**si:dkey-261m9.12 (Histone H1) in Danio rerio**

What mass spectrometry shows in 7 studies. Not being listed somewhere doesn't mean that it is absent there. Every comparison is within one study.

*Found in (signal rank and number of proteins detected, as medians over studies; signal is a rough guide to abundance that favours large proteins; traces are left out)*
larva | rank 170 of 6000 (1 study)
endothelial cells | rank 200 of 2000 (1 study)
sperm | rank 620 of 4700 (1 study)
liver | rank 700 of 5200 (1 study)
PAC2 cells | rank 1400 of 6400 (1 study)
larval trunk | rank 1400 of 5700 (1 study)
atrium | rank 1700 of 5300 (1 study)
ventricle | rank 2300 of 5000 (1 study)

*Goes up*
zebrafish PAC2 embryonic cell line cultured cells; day 28 (late stationary phase) vs day 4 (early exponential phase): 1.9x (n=3)